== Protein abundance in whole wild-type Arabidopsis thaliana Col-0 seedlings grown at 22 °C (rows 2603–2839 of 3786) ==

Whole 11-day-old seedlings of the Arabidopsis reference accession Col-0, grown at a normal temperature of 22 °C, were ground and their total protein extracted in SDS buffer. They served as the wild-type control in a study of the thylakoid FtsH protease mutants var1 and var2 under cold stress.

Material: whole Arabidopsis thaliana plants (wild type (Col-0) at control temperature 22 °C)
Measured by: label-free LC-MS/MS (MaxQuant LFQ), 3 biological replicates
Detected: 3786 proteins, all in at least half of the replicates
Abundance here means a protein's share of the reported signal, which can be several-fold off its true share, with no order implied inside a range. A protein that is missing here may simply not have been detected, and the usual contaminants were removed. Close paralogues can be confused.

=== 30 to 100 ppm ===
gene	description
AGD7	ADP-ribosylation factor GTPase-activating protein AGD7
APL2	Glucose-1-phosphate adenylyltransferase large subunit 2, chloroplastic
At1g48460	tRNA-processing ribonuclease BN
At1g53430	Probable LRR receptor-like serine/threonine-protein kinase At1g53430
At1g71480	At1g71480
At3g28760	3-dehydroquinate synthase
At3g61870	Plant/protein
At4g15770	60S ribosome subunit biogenesis protein NIP7 homolog
At5g11680	Classical AGP protein
BSK1	Serine/threonine-protein kinase BSK1
CDKA-1	Cyclin-dependent kinase A-1
CRWN4	Protein CROWDED NUCLEI 4
CSN2	COP9 signalosome complex subunit 2
CYP71A22	Cytochrome P450 71A22
DJA7	Molecular chaperone Hsp40/DnaJ family protein
ECA1/ECA4	Calcium-transporting ATPase 1, endoplasmic reticulum-type
EMB2369	Leucine--tRNA ligase, chloroplastic/mitochondrial
F11M15.26	At1g51400/F5D21_10
FHY	Bifunctional riboflavin kinase/FMN phosphatase
FK	Delta(14)-sterol reductase
HSFC1/HSFA1D/HSFA1B/…	Heat stress transcription factor C-1
KIN14A	Kinesin-like protein KIN-14A
LCY1	Lycopene beta cyclase, chloroplastic
MSJ1.9	2-nitropropane dioxygenase-like protein
MT-CYB	Cytochrome b
MVA3.2	GPI inositol-deacylase
OXR5	TLD-domain containing nucleolar protein
PPC4-2	Probable protein phosphatase 2C 21
RER1B	Protein RER1B
SEC5A	Exocyst complex component SEC5A
STL2P	SEC12-like protein 2
T22I11.11	Secondary thiamine-phosphate synthase enzyme
T32M21_20	At5g04420
THY-1	Bifunctional dihydrofolate reductase-thymidylate synthase 1
UGT85A2	UDP-glycosyltransferase 85A2

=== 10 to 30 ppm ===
gene	name
AAE17	Probable acyl-activating enzyme 17, peroxisomal
AAP19-1/AAP19-2	AP-1 complex subunit sigma-1
ABH1	Nuclear cap-binding protein subunit 1
AHA11/AHA4	ATPase 11, plasma membrane-type
ALA1	Phospholipid-transporting ATPase 1
ALDH10A9	Aminoaldehyde dehydrogenase ALDH10A9, peroxisomal
ALY2	THO complex subunit 4B
ALY3	THO complex subunit 4C
ALY4	THO complex subunit 4D
AR401	Protein-lysine N-methyltransferase At1g66680
AT12CYS-1	CHCH domain protein
At1g05150	Uncharacterized TPR repeat-containing protein At1g05150
At1g07170/At2g30000	PHD finger-like domain-containing protein 5B
At1g10310	NADPH-dependent pterin aldehyde reductase
At1g16860	Uncharacterized membrane protein At1g16860
At1g19880	Regulator of chromosome condensation (RCC1) family protein
At1g20540	Transducin/WD40 repeat-like superfamily protein
At1g21350	At1g21350
At1g31850	Probable methyltransferase PMT20
At1g43690	At1g43690/F2J6_4
At1g51560	Pyridoxamine 5'-phosphate oxidase family protein
At1g54220	Dihydrolipoyllysine-residue acetyltransferase component 3 of pyruvate dehydrogenase complex, mitochondrial
At1g60420	Probable nucleoredoxin 1
At1g66530	Arginine--tRNA ligase, cytoplasmic
At1g70570	Anthranilate phosphoribosyltransferase
At1g73180	Eukaryotic translation initiation factor 2A
At1g77670	At1g77670
At2g03980	GDSL esterase/lipase At2g03980
At2g16940	Putative splicing factor
At2g18330	AAA-type ATPase family protein
At2g23390	Acyl-CoA
At2g24580	Probable sarcosine oxidase
At2g26210	Ankyrin repeat family protein
At2g29290/At2g29370	Tropinone reductase homolog At2g29290
At2g33845	Expressed protein
At2g43770	At2g43770
At2g46140	Desiccation-related protein At2g46140
At2g47250	Probable pre-mRNA-splicing factor ATP-dependent RNA helicase DEAH3
At2g47970	NPL4-like protein 2
At3g04600	Tryptophan--tRNA ligase, cytoplasmic
At3g05070	At3g05070
At3g22220	HAT transposon superfamily
At3g62010	Metal ion-binding protein
At4g00090	AT4g00090/F6N15_8
At4g10000	Thioredoxin family protein
At4g17270	Putative MO25-like protein At4g17270
At4g18970/At5g45670	GDSL esterase/lipase At4g18970
At4g24350	Phosphorylase superfamily protein
At4g24780	Probable pectate lyase 18
At4g31140	Glucan endo-1,3-beta-glucosidase 5
At4g32285	Probable clathrin assembly protein At4g32285
At4g34215	Probable carbohydrate esterase At4g34215
At4g36750	Probable NAD(P)H dehydrogenase (quinone) FQR1-like 2
At5g02740	At5g02740
At5g12940	Leucine-rich repeat (LRR) family protein
At5g19240	Uncharacterized GPI-anchored protein At5g19240
At5g22140	FAD/NAD(P)-binding oxidoreductase family protein
At5g27450	Mevalonate kinase
At5g48960	HAD-superfamily hydrolase, subfamily IG, 5'-nucleotidase
ATMRK1	non-specific serine/threonine protein kinase
ATOZI1	AT0ZI1 protein
AXS1	UDP-D-apiose/UDP-D-xylose synthase 1
BCA5	Beta carbonic anhydrase 5, chloroplastic
BGAL10	Beta-galactosidase 10
BSL2/BSL3	Serine/threonine-protein phosphatase BSL2
CASP	Protein CASP
CBC2/CBC1	Serine/threonine-protein kinase 52
CCR4-1	Carbon catabolite repressor protein 4 homolog 1
CCT6A	T-complex protein 1 subunit zeta 1
CLC-C	Chloride channel protein CLC-c
CML20	Probable calcium-binding protein CML20
COSY	HXXXD-type acyl-transferase family protein
CPRD49	GDSL esterase/lipase CPRD49
CSD2	Superoxide dismutase [Cu-Zn] 2, chloroplastic
CSN7	COP9 signalosome complex subunit 7
CYB561A	Transmembrane ascorbate ferrireductase 1
DDB1B	DNA damage-binding protein 1b
DEGP5	Protease Do-like 5, chloroplastic
DEGP9	Protease Do-like 9
DL4070W	Uncharacterized protein
DL4585C	Poly(U)-specific endoribonuclease-B protein
ECR1	NEDD8-activating enzyme E1 catalytic subunit
EMB2444	Splicing factor 3B subunit 4
ERD15	Protein EARLY RESPONSIVE TO DEHYDRATION 15
EXA1	Protein ESSENTIAL FOR POTEXVIRUS ACCUMULATION 1
EXO70D2	Exocyst subunit Exo70 family protein
F15E12.10	Eukaryotic translation initiation factor 3 subunit J
F9F8.12	Outer membrane OMP85 family protein
FDC2	Ferredoxin C 2, chloroplastic
FDH	3-ketoacyl-CoA synthase 10
FHIT	Bifunctional bis(5'-adenosyl)-triphosphatase/adenylylsulfatase FHIT
FKBP18	Peptidyl-prolyl cis-trans isomerase FKBP18, chloroplastic
FPGS1	Folylpolyglutamate synthase
FPGS2	Folylpolyglutamate synthase
GAE6	UDP-glucuronate 4-epimerase 6
GASA6/GASA13	Gibberellin-regulated protein 6
GGH3	Probable gamma-glutamyl hydrolase 3
GLCNAC1PUT1	UDP-N-acetylglucosamine diphosphorylase 1
GLN1-3	Glutamine synthetase cytosolic isozyme 1-3
GNAT7	GCN5-related N-acetyltransferase 7, chloroplastic
GPX5	Probable glutathione peroxidase 5
GRXC5	Glutaredoxin-C5, chloroplastic
GSTT1	Glutathione S-transferase T1
GSTU25	Glutathione S-transferase U25
HCF164	Thioredoxin-like protein HCF164, chloroplastic
HISN2	Histidine biosynthesis bifunctional protein hisIE, chloroplastic
HISN6B/HISN6A	Histidinol-phosphate aminotransferase 2, chloroplastic
HPCA1	Leucine-rich repeat receptor protein kinase HPCA1
IMDH2	3-isopropylmalate dehydrogenase 2, chloroplastic
IMPL1	Phosphatase IMPL1, chloroplastic
IPK2b	Inositol polyphosphate multikinase beta
IQD29	Protein IQ-DOMAIN 29
IRP1	AT3g07170/T1B9_17
KEU	SNARE-interacting protein KEULE
KIN11	SNF1-related protein kinase catalytic subunit alpha KIN11
KNAT5/KNAT4/KNAT3/…	Homeobox protein knotted-1-like 5
KOR	Endoglucanase 25
LON1	Lon protease homolog 1, mitochondrial
LPA1	Protein LOW PSII ACCUMULATION 1, chloroplastic
LPA2	Protein LPA2
LPAT2	1-acyl-sn-glycerol-3-phosphate acyltransferase 2
LPR2	Multicopper oxidase LPR2
MAC9.6	Stress up-regulated Nod 19 protein
MDH2	Malate dehydrogenase 2, cytoplasmic
MFL1	Protein MITOFERRINLIKE 1, chloroplastic
MIC10	MICOS complex subunit MIC10
MOP10.6	Outer membrane OMP85 family protein
MPK3	Mitogen-activated protein kinase 3
MPPalpha2	Probable mitochondrial-processing peptidase subunit alpha-2, chloroplastic/mitochondrial
MQJ2.6	Cinnamoyl-CoA reductase-like protein
MRPL11	Large ribosomal subunit protein uL11m
MRS2-11	Magnesium transporter MRS2-11, chloroplastic
MSF3.15	Signal recognition particle receptor subunit beta
MSR2	Protein MANNAN SYNTHESIS-RELATED 2
NDB2	External alternative NAD(P)H-ubiquinone oxidoreductase B2, mitochondrial
ndhA	NAD(P)H-quinone oxidoreductase subunit 1, chloroplastic
NIG	At4g13350
NOT1	Transcription regulator
NOT11	CCR4-NOT transcription complex subunit 11
NUP155	Nuclear pore complex protein NUP155
NUP160	Nuclear pore complex protein NUP160
NUP93A	Nuclear pore complex protein NUP93A
OEP21B	Outer envelope pore protein 21B, chloroplastic
OEP24A	Outer envelope pore protein 24A, chloroplastic
OR	Protein ORANGE, chloroplastic
PAI2/PAI1	N-(5'-phosphoribosyl)anthranilate isomerase 2, chloroplastic
PBC2/PBC1	Proteasome subunit beta type-3-B
PDE338	Protein PIGMENT DEFECTIVE 338, chloroplastic
PDIL5-2	Protein disulfide-isomerase 5-2
PDK	[Pyruvate dehydrogenase (acetyl-transferring)] kinase, mitochondrial
PER30	Peroxidase 30
PEX7	Peroxisome biogenesis protein 7
PFP-ALPHA2	Pyrophosphate--fructose 6-phosphate 1-phosphotransferase subunit alpha 2
PGDH3	D-3-phosphoglycerate dehydrogenase 3, chloroplastic
PGR5	Protein PROTON GRADIENT REGULATION 5, chloroplastic
PIP2-4	Probable aquaporin PIP2-4
PLR1	Pyridoxal reductase, chloroplastic
PME44	Probable pectinesterase/pectinesterase inhibitor 44
PP2A5/PP2A1/PP2A2	Serine/threonine-protein phosphatase PP2A-5 catalytic subunit
PPD4	PsbP domain-containing protein 4, chloroplastic
PRMT11	Protein arginine N-methyltransferase 1.1
PRORP1	Proteinaceous RNase P 1, chloroplastic/mitochondrial
PRP39-1	Pre-mRNA-processing factor 39-1
RABA2C/RABA2D/RABA2B	Ras-related protein RABA2c
RABA4B	Ras-related protein RABA4b
RABG3E	Ras-related protein RABG3e
RBP45A	Polyadenylate-binding protein RBP45A
RIN1	RuvB-like protein 1
RIN4	RPM1-interacting protein 4
RPI4	Probable ribose-5-phosphate isomerase 4, chloroplastic
RPL10AC	Large ribosomal subunit protein uL1x
rpoC1	DNA-directed RNA polymerase subunit beta'
SCL30A	Serine/arginine-rich SC35-like splicing factor SCL30A
SCP2	Sterol carrier protein 2
SDC	Serine decarboxylase
SEC23B	Protein transport protein SEC23 B
SEC23D	Protein transport protein SEC23 D
SEC3A	Exocyst complex component SEC3A
SEOB	Protein SIEVE ELEMENT OCCLUSION B
SES1	Nucleophosmin
SKS1	Monocopper oxidase-like protein SKS1
SR34	Serine/arginine-rich-splicing factor SR34
SRK2D/SRK2I/SRK2E	Serine/threonine-protein kinase SRK2D
STN8	Serine/threonine-protein kinase STN8, chloroplastic
SYT5	Synaptotagmin-5
T18D12_110	Initiation factor 4F subunit (DUF1350)
T22E16.90	glucan endo-1,3-beta-D-glucosidase
T22P22_200	At5g11810
TED4	AT3g18280/MIE15_7
TIC22L	Protein TIC 22-like, chloroplastic
TMN3	Transmembrane 9 superfamily member 3
TPLATE	Protein TPLATE
TPS8	Probable alpha,alpha-trehalose-phosphate synthase [UDP-forming] 8
TRX5	Thioredoxin H5
TRZ4	tRNAse Z TRZ4, mitochondrial
UCH3	Ubiquitin carboxyl-terminal hydrolase 3
UGT74C1	UDP-glycosyltransferase 74C1
VIP3	WD repeat-containing protein VIP3
VPS53	Vacuolar protein sorting-associated protein 53 A
XBCP3	At1g09850
YIP4B/YIP4A	Protein YIP4b
YSL6	Probable metal-nicotianamine transporter YSL6